## Ribosomal protein S5 containing protein, expressed (LOC_Os03g34040) in Oryza sativa

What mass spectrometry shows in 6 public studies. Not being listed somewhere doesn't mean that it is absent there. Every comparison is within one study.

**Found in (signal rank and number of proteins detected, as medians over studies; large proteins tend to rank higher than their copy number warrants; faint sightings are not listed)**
leaf  no. 260 of 2900 (5 studies, 220 to 400)
leaf (Oryza sativa with Magnaporthe oryzae)  no. 440 of 2300 (1 study)
leaf (Oryza sativa with Schizotetranychus oryzae)  no. 290 of 510 (1 study)
shoot  no. 1100 of 4300 (1 study)
shoot (Oryza sativa with Rhizoctonia solani)  no. 1300 of 4300 (1 study)